== Prunetin ==

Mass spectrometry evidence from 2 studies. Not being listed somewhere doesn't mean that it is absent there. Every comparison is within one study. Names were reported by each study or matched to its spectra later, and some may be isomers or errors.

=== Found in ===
  mixed tissues (Ficus carica) — 1 study
  fruit (Prunus armeniaca) — 1 study
  plant tissue (Robinia pseudoacacia) — 1 study
  plant tissue (Sesbania cannabina) — 1 study
  plant tissue (Wisteria sinensis) — 1 study